## Dynein light chain (LDBPK_282280), Leishmania donovani [E9BJU9]

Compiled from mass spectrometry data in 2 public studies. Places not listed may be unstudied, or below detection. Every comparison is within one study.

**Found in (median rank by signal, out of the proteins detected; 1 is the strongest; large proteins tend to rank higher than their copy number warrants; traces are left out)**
- axenic amastigotes | #1400 of 2500 (1 study)
- cultured cells | #2600 of 5800 (2 studies, 2500 to 2800)

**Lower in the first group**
- 48 h putrescine starvation vs putrescine-supplemented 0 h, in Leishmania donovani ornithine decarboxylase deletion (del-odc) promastigotes: 1.3× (n=3)